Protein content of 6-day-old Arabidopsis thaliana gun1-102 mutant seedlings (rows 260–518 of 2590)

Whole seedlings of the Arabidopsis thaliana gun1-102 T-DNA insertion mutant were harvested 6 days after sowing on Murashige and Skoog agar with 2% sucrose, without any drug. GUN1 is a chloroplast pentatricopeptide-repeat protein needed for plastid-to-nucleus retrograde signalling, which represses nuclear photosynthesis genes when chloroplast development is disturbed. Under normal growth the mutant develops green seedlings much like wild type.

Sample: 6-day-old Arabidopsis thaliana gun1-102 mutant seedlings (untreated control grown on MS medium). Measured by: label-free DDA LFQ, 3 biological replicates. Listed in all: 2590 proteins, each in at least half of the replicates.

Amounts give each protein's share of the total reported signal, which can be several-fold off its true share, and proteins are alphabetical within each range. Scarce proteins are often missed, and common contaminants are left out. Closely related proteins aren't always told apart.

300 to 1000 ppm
- Acyl-CoA-binding domain-containing protein 6 (ACBP6)
- ATP-citrate synthase beta chain protein 1 (ACLB-1)
- Aconitate hydratase 1 (ACO1)
- 1-aminocyclopropane-1-carboxylate oxidase 4 (ACO4)
- ACT domain-containing protein ACR11 (ACR11)
- Glucose-1-phosphate adenylyltransferase large subunit 1, chloroplastic (ADG2)
- Alcohol dehydrogenase class-P (ADH1)
- Alcohol dehydrogenase class-3 (ADH2)
- ATPase 2, plasma membrane-type (AHA2)
- Ankyrin repeat domain-containing protein 2A (AKR2A)
- Alanine aminotransferase 1, mitochondrial (ALAAT1)
- Alanine--tRNA ligase (ALATS)
- NADP-dependent glyceraldehyde-3-phosphate dehydrogenase (ALDH11A3)
- Aldehyde dehydrogenase family 2 member B4, mitochondrial (ALDH2B4)
- Annexin D2 (ANN2)
- NADPH-dependent alkenal/one oxidoreductase, chloroplastic (AOR)
- Aminopeptidase M1 (APM1)
- ATP sulfurylase 1, chloroplastic (APS1)
- L-ascorbate peroxidase 3 (APX3)
- L-ascorbate peroxidase S, chloroplastic/mitochondrial (APXS)
- Asparagine synthetase [glutamine-hydrolyzing] 2 (ASN2)
- Aspartate aminotransferase 3, chloroplastic (ASP3)
- Thioredoxin M1, chloroplastic (At1g03680)
- Leucine--tRNA ligase, cytoplasmic (At1g09620)
- Probable elongation factor 1-gamma 1 (At1g09640)
- Coatomer subunit beta'-2 (At1g52360)
- UPF0603 protein At1g54780, chloroplastic (At1g54780)
- Probable aldo-keto reductase 4 (At1g60710)
- EP1-like glycoprotein 3 (At1g78850)
- Coatomer subunit alpha-2 (At2g21390)
- Probable fructokinase-1 (At2g31390)
- Pyruvate kinase (At2g36580)
- At2g45180 (At2g45180)
- Dihydrolipoyllysine-residue acetyltransferase component 2 of pyruvate dehydrogenase complex, mitochondrial (At3g13930)
- AT3g20370/MQC12_13 (At3g20370)
- Leucine-rich repeat (LRR) family protein (At3g20820)
- AT4g23680/F9D16_150 (At4g23680)
- Argininosuccinate synthase, chloroplastic (At4g24830)
- Coatomer subunit beta-2 (At4g31490)
- Coatomer subunit gamma (At4g34450)
- Uncharacterized protein At5g02240 (At5g02240)
- 2-Cys peroxiredoxin BAS1-like, chloroplastic (At5g06290)
- ATP synthase subunit O, mitochondrial (At5g13450)
- AT5g26280/T19G15_130 (At5g26280)
- GDP-mannose 3,5-epimerase (At5g28840)
- Malate dehydrogenase [NADP], chloroplastic (At5g58330)
- Chaperone protein dnaJ 3 (ATJ3)
- ATP synthase subunit gamma, mitochondrial (ATPC)
- UDP-D-apiose/UDP-D-xylose synthase 1 (AXS1)
- Beta carbonic anhydrase 4 (BCA4)
- Biotin carboxylase, chloroplastic (CAC2)
- Acetyl-coenzyme A carboxylase carboxyl transferase subunit alpha, chloroplastic (CAC3)
- Probable cinnamyl alcohol dehydrogenase 9 (CAD9)
- Calmodulin-5 (CAM5/CAM6/CAM7/…)
- Carbamoyl phosphate synthase arginine-specific large chain, chloroplastic (CARB)
- T-complex protein 1 subunit alpha (CCT1)
- T-complex protein 1 subunit gamma (CCT3)
- T-complex protein 1 subunit delta (CCT4)
- T-complex protein 1 subunit zeta 1 (CCT6A)
- T-complex protein 1 subunit eta (CCT7)
- T-complex protein 1 subunit theta (CCT8)
- Magnesium-chelatase subunit ChlD, chloroplastic (CHLD)
- Magnesium-chelatase subunit ChlH, chloroplastic (CHLH)
- Magnesium protoporphyrin IX methyltransferase, chloroplastic (CHLM)
- Chaperone protein ClpB3, chloroplastic (CLPB3)
- ATP-dependent Clp protease proteolytic subunit 4, chloroplastic (CLPP4)
- Calnexin homolog 1 (CNX1)
- Dehydrin COR47 (COR47)
- 29 kDa ribonucleoprotein, chloroplastic (CP29A)
- Chaperonin 60 subunit beta 2, chloroplastic (CPN60B2)
- Coproporphyrinogen-III oxidase 1, chloroplastic (CPX1)
- Magnesium-protoporphyrin IX monomethyl ester [oxidative] cyclase, chloroplastic (CRD1)
- Calreticulin-2 (CRT2)
- Chloroplast stem-loop binding protein of 41 kDa a, chloroplastic (CSP41A)
- Protein CURVATURE THYLAKOID 1A, chloroplastic (CURT1A)
- Fructose-1,6-bisphosphatase, cytosolic (CYFBP)
- Peptidyl-prolyl cis-trans isomerase CYP18-3 (CYP18-3)
- Peptidyl-prolyl cis-trans isomerase CYP19-1 (CYP19-1)
- Bifunctional L-3-cyanoalanine synthase/cysteine synthase C1, mitochondrial (CYSC1)
- LL-diaminopimelate aminotransferase, chloroplastic (DAP)
- Protein DUF642 L-GALACTONO-1,4-LACTONE-RESPONSIVE GENE 2 (DGR2)
- Glutathione S-transferase DHAR1, mitochondrial (DHAR1)
- Delta(24)-sterol reductase (DIM)
- Protein DJ-1 homolog A (DJ1A)
- 1-deoxy-D-xylulose 5-phosphate reductoisomerase, chloroplastic (DXR)
- ERBB-3 BINDING PROTEIN 1 (EBP1)
- Eukaryotic translation initiation factor isoform 4G-1 (EIF(ISO)4G1)
- Eukaryotic translation initiation factor 5A-2 (ELF5A-2)
- Dehydrin ERD14 (ERD14)
- Putative elongation factor P (EF-P); 66839-65711 (F17O14.21)
- Fructose-bisphosphate aldolase 3, chloroplastic (FBA3)
- Signal recognition particle subunit SRP54, chloroplastic (FFC)
- Peptidyl-prolyl cis-trans isomerase FKBP62 (FKBP62)
- Fasciclin-like arabinogalactan protein 8 (FLA8)
- Fumarate hydratase 1, mitochondrial (FUM1/FUM2)
- Glyceraldehyde-3-phosphate dehydrogenase GAPA2, chloroplastic (GAPA2)
- Glutamate dehydrogenase 2 (GDH2)
- Guanosine nucleotide diphosphate dissociation inhibitor 2 (GDI2)
- Glutamine synthetase cytosolic isozyme 1-3 (GLN1-3)
- Lactoylglutathione lyase GLX1 (GLX1)
- Probable phospholipid hydroperoxide glutathione peroxidase 6, mitochondrial (GPX6)
- 14-3-3-like protein GF14 psi (GRF3)
- 14-3-3-like protein GF14 phi (GRF4)
- 14-3-3-like protein GF14 upsilon (GRF5)
- 14-3-3-like protein G-BOX factor 14 lambda (GRF6)
- 14-3-3-like protein GF14 mu (GRF9)
- Glutamate--cysteine ligase, chloroplastic (GSH1)
- Glutathione S-transferase F8, chloroplastic (GSTF8)
- Glutathione S-transferase U20 (GSTU20)
- Photosystem II stability/assembly factor HCF136, chloroplastic (HCF136)
- Delta-aminolevulinic acid dehydratase 1, chloroplastic (HEMB1)
- Uroporphyrinogen decarboxylase 2, chloroplastic (HEME2)
- Heat shock 70 kDa protein 10, mitochondrial (HSP70-10)
- Heat shock 70 kDa protein 14 (HSP70-14)
- Heat shock 70 kDa protein 3 (HSP70-3)
- Heat shock 70 kDa protein 7, chloroplastic (HSP70-7)
- Heat shock 70 kDa protein 9, mitochondrial (HSP70-9)
- Histone H3.1 (HTR2/At1g13370/MGH3)
- Isocitrate lyase (ICL)
- 3-isopropylmalate dehydratase large subunit, chloroplastic (IIL1)
- 2-isopropylmalate synthase 1, chloroplastic (IPMS1)
- 4-hydroxy-3-methylbut-2-en-1-yl diphosphate synthase (ferredoxin), chloroplastic (ISPG)
- Jacalin-related lectin 22 (JAL22)
- Jacalin-related lectin 33 (JAL33)
- 3-oxoacyl-[acyl-carrier-protein] synthase I, chloroplastic (KAS1)
- ARM repeat superfamily protein (KETCH1)
- At2g44060 (LEA26)
- Lipoxygenase 2, chloroplastic (LOX2)
- Dihydrolipoyllysine-residue acetyltransferase component 4 of pyruvate dehydrogenase complex, chloroplastic (LTA2)
- Non-specific lipid-transfer protein 2 (LTP2)
- MD-2-related lipid-recognition protein 3 (ML3)
- MLP-like protein 423 (MLP423)
- Enoyl-[acyl-carrier-protein] reductase [NADH], chloroplastic (MOD1)
- Eukaryotic aspartyl protease family protein (MOJ9.20)
- Puromycin-sensitive aminopeptidase (MPA1)
- Probable mitochondrial-processing peptidase subunit beta, mitochondrial (MPPbeta)
- HAD superfamily, subfamily IIIB acid phosphatase (MRH10.13)
- 5-methyltetrahydropteroyltriglutamate--homocysteine methyltransferase 2 (MS2)
- Superoxide dismutase [Mn] 1, mitochondrial (MSD1)
- Nucleoside diphosphate kinase III, chloroplastic/mitochondrial (NDPK3)
- Nucleolin 1 (NUCL1)
- Outer envelope pore protein 16-1, chloroplastic (OEP161)
- Flavone 3'-O-methyltransferase 1 (OMT1)
- Organellar oligopeptidase A, chloroplastic/mitochondrial (OOP)
- Co-chaperone protein p23-1 (P23-1)
- Polyadenylate-binding protein 8 (PAB8)
- Proteasome subunit alpha type-5-A (PAE1)
- Patellin-1 (PATL1)
- Patellin-2 (PATL2)
- Proteasome subunit beta type-6 (PBA1)
- Pyruvate dehydrogenase E1 component subunit alpha-3, chloroplastic (PDH-E1 ALPHA)
- Protein disulfide-isomerase like 2-1 (PDIL2-1)
- Peroxidase 22 (PER22)
- Peroxidase 45 (PER45)
- Peroxidase 69 (PER69)
- Cytochrome b6 (petB)
- Cytochrome b6-f complex iron-sulfur subunit, chloroplastic (petC)
- Pyrophosphate--fructose 6-phosphate 1-phosphotransferase subunit alpha 1 (PFP-ALPHA1)
- Pyrophosphate--fructose 6-phosphate 1-phosphotransferase subunit beta 1 (PFP-BETA1)
- 6-phosphogluconate dehydrogenase, decarboxylating 2 (PGD2)
- Glucose-6-phosphate isomerase 1, chloroplastic (PGI1)
- Phosphoglycolate phosphatase 1B, chloroplastic (PGLP1B/PGLP1A)
- Probable 2,3-bisphosphoglycerate-independent phosphoglycerate mutase 2 (PGM2)
- Phosphoglucomutase, chloroplastic (PGMP)
- Prohibitin-3, mitochondrial (PHB3)
- Plastidial pyruvate kinase 1, chloroplastic (PKP1)
- PLAT domain-containing protein 2 (PLAT2)
- Phospholipase D alpha 1 (PLDALPHA1)
- Malate dehydrogenase 2, peroxisomal (PMDH2)
- Pectinesterase/pectinesterase inhibitor 18 (PME18)
- Gamma-aminobutyrate transaminase POP2, mitochondrial (POP2)
- Protochlorophyllide reductase C, chloroplastic (PORC)
- Soluble inorganic pyrophosphatase 6, chloroplastic (PPA6)
- Phosphoenolpyruvate carboxylase 1 (PPC1)
- Peroxiredoxin Q, chloroplastic (PRXQ)
- Photosystem I reaction center subunit V, chloroplastic (PSAG)
- Rieske (2Fe-2S) domain-containing protein (PSB33)
- Photosystem II D2 protein (psbD)
- Photosystem II reaction center protein H (psbH)
- Small ribosomal subunit protein cS22 (PSRP2)
- Glycine-rich RNA-binding protein 7 (RBG7)
- Glycine-rich RNA-binding protein 8 (RBG8)
- Protein REDUCED CHLOROPLAST COVERAGE 1 (REC1)
- Ferredoxin--NADP reductase, root isozyme 1, chloroplastic (RFNR1)
- RGG repeats nuclear RNA binding protein C (RGGC)
- DEAD-box ATP-dependent RNA helicase 3, chloroplastic (RH3)
- DEAD-box ATP-dependent RNA helicase 56 (RH56/RH15)
- Trifunctional UDP-glucose 4,6-dehydratase/UDP-4-keto-6-deoxy-D-glucose 3,5-epimerase/UDP-4-keto-L-rhamnose-reductase RHM1 (RHM1)
- Reactive Intermediate Deaminase A, chloroplastic (RIDA)
- Ribulose-5-phosphate-3-epimerase, chloroplastic (RPE)
- Probable ribose-5-phosphate isomerase 3, chloroplastic (RPI3)
- Large ribosomal subunit protein uL1c (RPL1)
- Large ribosomal subunit protein uL10c (RPL10)
- Large ribosomal subunit protein uL11c (RPL11)
- Large ribosomal subunit protein uL13z (RPL13AA)
- Large ribosomal subunit protein uL13y (RPL13AB)
- Large ribosomal subunit protein uL14c (rpl14)
- Large ribosomal subunit protein uL15c (RPL15)
- Large ribosomal subunit protein eL20y (RPL18AB)
- Large ribosomal subunit protein eL19x (RPL19A)
- Large ribosomal subunit protein eL24y (RPL24B)
- Large ribosomal subunit protein uL15y (RPL27AB/RPL27AC)
- Large ribosomal subunit protein eL27y (RPL27B)
- Large ribosomal subunit protein eL27x (RPL27C)
- Large ribosomal subunit protein eL32y (RPL32B)
- Large ribosomal subunit protein eL34z (RPL34A)
- Large ribosomal subunit protein eL43y (RPL37AC/RPL37AB)
- Large ribosomal subunit protein uL4c (RPL4)
- Large ribosomal subunit protein uL4y (RPL4D)
- Large ribosomal subunit protein uL6c (RPL6)
- Large ribosomal subunit protein eL6z (RPL6A)
- Large ribosomal subunit protein uL30x (RPL7C)
- Large ribosomal subunit protein bL9c (RPL9)
- 26S proteasome non-ATPase regulatory subunit 2 homolog A (RPN1A)
- Dolichyl-diphosphooligosaccharide--protein glycosyltransferase subunit 2 (RPN2)
- Large ribosomal subunit protein P2y (RPP2B)
- Small ribosomal subunit protein uS13c (RPS13)
- Small ribosomal subunit protein uS19u (RPS15A)
- Small ribosomal subunit protein eS17y (RPS17B/RPS17D/RPS17A)
- Small ribosomal subunit protein eS19x (RPS19C)
- Small ribosomal subunit protein bS20c (RPS20)
- Small ribosomal subunit protein eS25w (RPS25E/RPS25A)
- Small ribosomal subunit protein eS27z (RPS27A/RPS27B)
- Small ribosomal subunit protein uS4c (rps4)
- Small ribosomal subunit protein uS5c (rps5)
- Small ribosomal subunit protein eS6z (RPS6A)
- Small ribosomal subunit protein uS7cz/uS7cy (rps7-A)
- Small ribosomal subunit protein uS8c (rps8)
- 26S proteasome regulatory subunit 7 homolog A (RPT1A)
- 26S proteasome regulatory subunit 4 homolog A (RPT2A/RPT2B)
- 26S proteasome regulatory subunit 6A homolog A (RPT5A/RPT5B)
- Ribosome-recycling factor, chloroplastic (RRF)
- Protein transport protein SEC31 homolog B (SEC31B)
- Rhodanese-like domain-containing protein 4, chloroplastic (STR4)
- AT3g54400/T12E18_90 (T12E18_90)
- Myrosinase 1 (TGG1)
- Protein THYLAKOID FORMATION 1, chloroplastic (THF1)
- Formate--tetrahydrofolate ligase (THFS)
- Thiamine thiazole synthase, chloroplastic (THI1)
- Eukaryotic translation initiation factor 3 subunit A (TIF3A1)
- Eukaryotic translation initiation factor 3 subunit E (TIF3E1)
- At1g45200 (TLL1)
- Translocase of chloroplast 159, chloroplastic (TOC159)
- Tripeptidyl-peptidase 2 (TPP2)
- Aldolase-type TIM barrel family protein (TRA2)
- Thioredoxin M2, chloroplastic (TRXM2)
- Threonine synthase 1, chloroplastic (TS1)
- Ribonuclease TUDOR 1 (TSN1)
- Ubiquitin-activating enzyme E1 1 (UBA1)
- UDP-glucose 6-dehydrogenase 2 (UGD2)
- Mitochondrial outer membrane protein porin 2 (VDAC2)
- Mitochondrial outer membrane protein porin 3 (VDAC3)
- V-type proton ATPase subunit a3 (VHA-a3)
- V-type proton ATPase subunit C (VHA-C)
- V-type proton ATPase subunit D (VHA-D)
- V-type proton ATPase subunit H (VHA-H)
- Xyloglucan endotransglucosylase/hydrolase protein 4 (XTH4)
- Alpha-xylosidase 1 (XYL1)
- Obg-like ATPase 1 (YchF1)